**RAB31, Ras-related protein Rab-31, Homo sapiens (entries 1 to 244 of 488)**

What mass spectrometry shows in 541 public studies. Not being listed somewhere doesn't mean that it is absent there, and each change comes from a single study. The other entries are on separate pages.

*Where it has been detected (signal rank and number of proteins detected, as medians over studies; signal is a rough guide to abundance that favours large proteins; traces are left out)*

glioblastoma primary cells [#330 of 3200 (1 study)]
neutrophils [#440 of 3100 (4 studies, 400 to 510)]
bronchoalveolar lavage fluid [#580 of 4600 (1 study)]
blood neutrophils [#590 of 3800 (9 studies, middle half 520 to 710)]
sputum [#550 of 2600 (1 study)]
low-density neutrophils [#660 of 3200 (1 study)]
microglia [#1000 of 7200 (1 study)]
bile duct [#870 of 4600 (1 study)]
gingival crevicular fluid (Homo sapiens with microbial community) [#720 of 2500 (1 study)]
GAMG cells [#1200 of 7000 (2 studies, 1100 to 1300)]
mitral valve [#790 of 3000 (1 study)]
skin [#1000 of 4700 (3 studies, 660 to 2000)]
granulosa cells [#930 of 4000 (4 studies, 710 to 1500)]
DKFZ-BT66 cells [#1100 of 5700 (1 study)]
monocyte-derived macrophages [#980 of 3900 (10 studies, middle half 740 to 1200)]
SKM-1 cells [#1200 of 6000 (1 study)]
valve interstitial cells [#1400 of 7600 (1 study)]
U-87 MG cells [#1400 of 7400 (3 studies, 520 to 1600)]
PSN1 cells [#1600 of 8900 (1 study)]
THP-1 macrophages [#1200 of 4800 (9 studies, middle half 790 to 1500)]
THP-1 macrophages (Homo sapiens with Vaccinia virus) [#1500 of 7200 (1 study)]
LGG275 astrocytoma cells [#1300 of 5300 (1 study)]
iPSC-derived endothelial cells [#1500 of 6700 (1 study)]
skin fibroblasts [#1400 of 5700 (3 studies, 470 to 1500)]
pancreatic tumor [#1600 of 7600 (3 studies, 1300 to 2800)]
iPSC-derived microglia [#1300 of 4800 (4 studies, 800 to 1900)]
mature monocyte-derived dendritic cells [#1200 of 3800 (1 study)]
adrenal gland [#1500 of 6300 (3 studies, 1400 to 2100)]
iPSC-derived macrophages [#1300 of 4500 (4 studies, 510 to 1700)]
trophoblast stem cells [#1300 of 4400 (1 study)]
pluripotent stem cells [#1400 of 5600 (1 study)]
monocyte-derived mature dendritic cells [#1200 of 3900 (1 study)]
temporal lobe [#1200 of 3800 (1 study)]
aortic valve [#1200 of 3800 (1 study)]
fibroblasts (Homo sapiens with Human betaherpesvirus 5) [#1700 of 6900 (1 study)]
white matter [#1200 of 3600 (3 studies, 670 to 3000)]
occipital artery [#1300 of 4200 (1 study)]
NCI-H929 cells [#1900 of 8500 (1 study)]
soleus muscle [#1600 of 5800 (1 study)]
bronchial epithelial cells [#1500 of 5500 (1 study)]
monocyte-derived dendritic cells [#970 of 2100 (1 study)]
MCF7 and T47D cells [#1800 of 7400 (1 study)]
bronchial epithelial cells (Homo sapiens with Severe acute respiratory syndrome-related coronavirus) [#1600 of 5400 (1 study)]
carotid atherosclerotic plaque [#1400 of 4400 (1 study)]
macrophages [#1300 of 3600 (2 studies, 710 to 1900)]
RERF-LC-KJ cells [#1300 of 3300 (1 study)]
lentoid bodies [#2100 of 8700 (1 study)]
vertebra [#1700 of 5700 (1 study)]
HEL cells [#1600 of 5500 (1 study)]
MDA-MB-415 cells [#1400 of 4000 (1 study)]
monocyte-derived mature dendritic cells (Homo sapiens with Human alphaherpesvirus 2) [#1400 of 3900 (1 study)]
mature monocyte-derived dendritic cells (Homo sapiens with human herpesvirus 2) [#1400 of 3800 (1 study)]
iPSC-derived astrocytes [#1900 of 6800 (3 studies, 1100 to 2500)]
urinary bladder [#900 of 1600 (1 study)]
BeWo b30 cells [#1400 of 4000 (1 study)]
glioblastoma cells [#1600 of 4800 (6 studies, 790 to 3100)]
prefrontal cortex [#2100 of 8500 (1 study)]
high-grade glioma [#1300 of 3500 (2 studies, 1100 to 1600)]
vertebra bone marrow [#1700 of 5400 (1 study)]
osteoblasts [#2000 of 7100 (1 study)]
medulla oblongata [#1300 of 2900 (1 study)]
monocyte-derived mature dendritic cells (Homo sapiens with Human alphaherpesvirus 1) [#1500 of 3900 (1 study)]
PEO1 cells [#1900 of 6300 (1 study)]
pericytes (Homo sapiens with Human immunodeficiency virus 1 with Severe acute respiratory syndrome coronavirus 2) [#1900 of 6500 (1 study)]
myospheres [#1200 of 2500 (1 study)]
THP-1 cells (Homo sapiens with Mycobacterium marinum) [#1300 of 3100 (1 study)]
THP-1 cells [#1900 of 6000 (11 studies, middle half 1600 to 2700)]
platelets [#1400 of 3500 (3 studies, 1100 to 1500)]
astrocytes [#1500 of 4000 (3 studies, 1100 to 2100)]
head and neck squamous cell carcinoma tumor [#2300 of 9200 (1 study)]
brainstem [#1500 of 4000 (1 study)]
pericytes (Homo sapiens with Severe acute respiratory syndrome coronavirus 2) [#2000 of 6500 (1 study)]
temporal artery [#1600 of 4200 (1 study)]
oral squamous cell carcinoma [#1700 of 4600 (1 study)]
U251 cells [#2000 of 6600 (2 studies, 1700 to 2300)]
pericytes [#2000 of 6500 (1 study)]
Tig120 fibroblasts [#1500 of 3500 (1 study)]
bronchial epithelial cells (Homo sapiens with Severe acute respiratory syndrome coronavirus 2) [#1800 of 5400 (1 study)]
iPSC-derived cardiomyocytes [#2300 of 8800 (2 studies, 1200 to 3500)]
femoral artery [#1500 of 3600 (1 study)]
drain fluid [#990 of 1500 (1 study)]
intrahepatic cholangiocarcinoma cell lines [#1300 of 2700 (1 study)]
thoracic aorta [#2100 of 6800 (1 study)]
parietal cortex [#1600 of 3700 (1 study)]
DKFZ-BT40 cells [#2000 of 5600 (1 study)]
mature monocyte-derived dendritic cells (Homo sapiens with human herpesvirus 1) [#1600 of 3800 (1 study)]
astrocytes (Homo sapiens with Human immunodeficiency virus 1 with Severe acute respiratory syndrome coronavirus 2) [#1900 of 5600 (1 study)]
TEX cells [#2100 of 6800 (1 study)]
glioblastoma tumor [#1500 of 3100 (1 study)]
monocytes [#1600 of 3400 (2 studies, 1500 to 1600)]
astrocytes (Homo sapiens with Severe acute respiratory syndrome coronavirus 2) [#2000 of 5600 (1 study)]
ovary [#1600 of 3600 (2 studies, 1400 to 1800)]
OCI-AML5 cells [#2100 of 5900 (1 study)]
breast tumor [#2000 of 5700 (2 studies, 740 to 3300)]
ReN-derived astrocytes [#1300 of 2300 (1 study)]
hippocampal graft (Homo sapiens with Mus musculus) [#2400 of 7600 (1 study)]
giant cell tumor of bone cells [#2300 of 7000 (1 study)]
diffuse intrinsic pontine glioma cells [#1600 of 3300 (1 study)]
leukemic stem/progenitor cells [#2400 of 7800 (1 study)]
H1299 cells [#2400 of 7300 (3 studies, 1500 to 2500)]
KGN cells [#1800 of 4100 (3 studies, 1200 to 2200)]
cerebellum [#1600 of 3400 (2 studies, 1600 to 1700)]
tumor-associated macrophages [#1900 of 4700 (2 studies, 830 to 3000)]
colorectal tumor [#2300 of 7000 (2 studies, 2300 to 2400)]
OECM-1 cells [#2300 of 6700 (1 study)]
glioblastoma stem cells [#1600 of 3400 (1 study)]
surgical drain fluid [#1200 of 1700 (1 study)]
subcutaneous adipose tissue [#1800 of 3900 (1 study)]
NB4 cells [#1700 of 3800 (1 study)]
skin organoid epidermis [#2400 of 7100 (1 study)]
craniopharyngioma [#1700 of 3600 (1 study)]
circulating osteoprogenitor cells [#1500 of 2900 (1 study)]
Hs 578T cells [#2200 of 5800 (1 study)]
differentiated neural progenitor cells [#2200 of 5900 (1 study)]
brain [#2000 of 4900 (4 studies, 980 to 2500)]
colon [#2200 of 5800 (2 studies, 1200 to 3200)]
keratinocytes [#1900 of 4000 (3 studies, 1700 to 2400)]
occipital cortex [#1800 of 3800 (1 study)]
SNU-387 cells [#2400 of 6300 (2 studies, 1200 to 3500)]
peripheral blood mononuclear cells [#2400 of 6300 (2 studies, 2000 to 2700)]
SH-SY5Y cells [#2700 of 8400 (5 studies, 2000 to 6000)]
thyroid [#1400 of 2200 (1 study)]
iPSC-derived astrocytes (Homo sapiens with JC polyomavirus) [#2600 of 7600 (1 study)]
peripheral blood AML blasts [#2200 of 5500 (1 study)]
BT-20 cells [#2300 of 6000 (2 studies, 1500 to 3200)]
pancreatic cancer cells [#2500 of 7000 (2 studies, 2500 to 2600)]
mobilized peripheral blood CD34+ cells [#2800 of 8300 (1 study)]
CHLA-266 cells [#1600 of 2700 (1 study)]
pelvis [#2200 of 5400 (1 study)]
Ewing sarcoma cells [#2600 of 7300 (1 study)]
DAOY cells [#2600 of 7000 (1 study)]
olfactory bulb [#1700 of 3000 (2 studies, 1600 to 1800)]
HT-1080 cells [#2500 of 6600 (4 studies, 1600 to 3400)]
meningioma [#1400 of 2100 (1 study)]
iPSC-derived neural cells [#2800 of 8300 (1 study)]
iPSC-derived dopaminergic neurons [#3000 of 8800 (1 study)]
embryoid bodies [#2200 of 4700 (1 study)]
SUM159PT cells [#2500 of 6000 (4 studies, 2400 to 3400)]
UM-UC-3 cells [#2300 of 5200 (1 study)]
adipose-derived stem cells [#1800 of 3100 (1 study)]
HCC1937 cells [#2000 of 4100 (1 study)]
dermal fibroblasts [#2400 of 5700 (9 studies, middle half 1900 to 3100)]
frontal cortex [#2100 of 4100 (3 studies, 1600 to 2100)]
LM3 cells [#2300 of 5300 (1 study)]
N/TERT-1 keratinocytes [#2700 of 6900 (1 study)]
SU.86.86 cells [#2900 of 7900 (1 study)]
HGEK-16 gingival keratinocytes (Homo sapiens with Aggregatibacter aphrophilus) [#1900 of 3300 (1 study)]
HGEK-16 gingival keratinocytes (Homo sapiens with Aggregatibacter actinomycetemcomitans) [#1900 of 3300 (1 study)]
SK-BR-3 cells [#2200 of 4400 (2 studies, 1500 to 2800)]
DU145 cells [#2600 of 6200 (2 studies, 1900 to 3300)]
cardiac organoids [#1900 of 3400 (1 study)]
H4 cells [#2400 of 5100 (1 study)]
HMEC-1 cells [#1900 of 3300 (1 study)]
umbilical vein endothelial cells [#2700 of 6500 (1 study)]
infrarenal aorta [#1600 of 2300 (1 study)]
ABC-1 cells [#1900 of 3300 (1 study)]
peripheral blood leukemia cells [#2500 of 5600 (3 studies, 2500 to 3600)]
iPSC-derived midbrain progenitor cells [#2800 of 6700 (1 study)]
U2OS cells [#2400 of 5000 (17 studies, middle half 2100 to 2900)]
HGEK-16 gingival keratinocytes (Homo sapiens with Aggregatibacter aphrophilus with Aggregatibacter actinomycetemcomitans) [#1900 of 3300 (1 study)]
uterine fluid [#1700 of 2400 (1 study)]
pelvis bone marrow [#2500 of 5500 (1 study)]
iPSC-derived midbrain dopaminergic neurons [#2800 of 6800 (2 studies, 1300 to 4300)]
HEL92.1.7 cells [#2600 of 5800 (1 study)]
liver metastasis [#2900 of 7000 (1 study)]
NCI-H1650 cells [#2000 of 3300 (1 study)]
cancer-associated fibroblasts [#2700 of 6400 (1 study)]
HPAF-II cells [#2400 of 4900 (1 study)]
HGEK-16 gingival keratinocytes [#1900 of 3100 (1 study)]
cerebral organoids [#2600 of 5400 (3 studies, 1200 to 2700)]
BE(2)-C cells [#3000 of 7400 (1 study)]
Panc-1 cells [#2800 of 6600 (5 studies, 1900 to 5300)]
intermediate monocytes [#2300 of 4100 (1 study)]
skull [#2300 of 4200 (2 studies, 1900 to 2700)]
proximal tubular epithelial cells [#2800 of 6400 (1 study)]
fibroblasts [#3000 of 7000 (4 studies, 1700 to 5000)]
MCF-7 cells [#2800 of 6400 (15 studies, middle half 1700 to 4000)]
SET-2 cells [#2700 of 5900 (1 study)]
brain microvascular endothelial cells [#2900 of 6500 (2 studies, 890 to 4800)]
MIA PaCa-2 cells [#2800 of 6100 (3 studies, 2000 to 4200)]
neural stem cells [#3300 of 8400 (2 studies, 750 to 5800)]
cerebral cortex [#2700 of 5500 (2 studies, 2600 to 2700)]
placental villi (Homo sapiens with Zika virus) [#2000 of 3200 (1 study)]
lung tumor [#2700 of 5700 (4 studies, 1800 to 3700)]
glioma stem cells [#3300 of 8500 (2 studies, 2700 to 4000)]
liver sinusoidal endothelial cells [#3000 of 6800 (1 study)]
pluripotent stem cell-derived neurons [#2300 of 4100 (1 study)]
lung [#3100 of 7300 (4 studies, 1500 to 3600)]
1321N1 cells [#3800 of 11000 (1 study)]
thyroid gland [#2300 of 4000 (1 study)]
3D bone model [#2100 of 3300 (1 study)]
HFF-1 cells (Homo sapiens with Monkeypox virus) [#2000 of 3000 (1 study)]
iPSC-derived cardiac cells [#3100 of 6800 (1 study)]
cardiac microtissue [#2100 of 3300 (1 study)]
K562 cells [#2900 of 6000 (16 studies, middle half 2500 to 3900)]
hepatocyte-like cells [#2200 of 3300 (1 study)]
IMR-90 cells [#3300 of 7500 (1 study)]
renal proximal tubular epithelial cells (Homo sapiens with BK polyomavirus) [#3300 of 7500 (1 study)]
cancer cell lines [#3100 of 6600 (1 study)]
temporal cortex [#2600 of 4800 (2 studies)]
NCI-H1568 cells [#3200 of 7200 (1 study)]
AML blasts [#2700 of 5000 (1 study)]
acute myeloid leukemia cells [#2500 of 4300 (1 study)]
bone marrow mesenchymal stem cells [#2900 of 5500 (2 studies, 2300 to 3400)]
lung adenocarcinoma cells [#3300 of 7100 (2 studies, 2100 to 4400)]
OKF6/TERT1 cells [#2500 of 4100 (1 study)]
renal proximal tubular epithelial cells [#3400 of 7500 (1 study)]
hepatic stellate cells [#3100 of 6400 (1 study)]
stratum corneum [#2300 of 3500 (1 study)]
iPSC-derived myoblasts [#2900 of 5700 (1 study)]
interventricular septum [#2900 of 5400 (1 study)]
bone marrow mesenchymal stromal cells [#2700 of 4800 (2 studies, 2300 to 3100)]
cortical organoids [#2900 of 5500 (2 studies, 1800 to 4000)]
placental villi [#2200 of 3200 (1 study)]
Huh1 cells [#3000 of 5900 (2 studies, 2400 to 3600)]
22Rv1 cells [#2800 of 5100 (1 study)]
right atrial appendage [#2500 of 3900 (1 study)]
AML cells [#2900 of 5400 (2 studies, 2700 to 3100)]
NCI-H1975 cells [#3500 of 7900 (1 study)]
urothelial cells (Homo sapiens with BK polyomavirus) [#3400 of 7500 (1 study)]
urothelial cells [#3400 of 7500 (1 study)]
tumor pericytes [#3000 of 5600 (1 study)]
synovial fibroblasts [#3100 of 6000 (1 study)]
premotor cortex [#2400 of 3700 (1 study)]
skull bone marrow [#2600 of 4300 (1 study)]
HAP1 cells [#3400 of 7200 (6 studies, 3100 to 4500)]
MDA-MB-468 cells [#3200 of 6200 (4 studies, 2300 to 4000)]
HBEC3-KT cells [#2800 of 4600 (1 study)]
MUTZ-3 cells [#2600 of 4200 (1 study)]
A549-hACE2 cells [#3400 of 6700 (1 study)]
SW480 cells [#3600 of 7500 (2 studies, 1900 to 5200)]
SK-N-SH cells (Homo sapiens with Severe acute respiratory syndrome coronavirus 2) [#2800 of 4600 (1 study)]
osteosarcoma cells [#3500 of 7100 (1 study)]
AsPC-1 cells [#3000 of 5300 (2 studies, 2400 to 3700)]
pleura [#3100 of 5500 (1 study)]
OVCAR-3 cells [#3600 of 7300 (1 study)]
iPSC-derived cardioids [#2800 of 4600 (1 study)]
substantia nigra [#3000 of 5200 (1 study)]
LM2 cells [#3500 of 7100 (1 study)]
NCI-H2030 cells [#3200 of 5600 (2 studies, 2500 to 3800)]
NT2-D1 cells [#2900 of 4800 (1 study)]
HFFF-TERT fibroblasts (Homo sapiens with Vaccinia virus) [#3500 of 6900 (2 studies, 3100 to 4000)]
A549-hACE2 cells (Homo sapiens with Severe acute respiratory syndrome coronavirus 2) [#3500 of 6700 (1 study)]
cardiac fibroblasts [#2700 of 3900 (1 study)]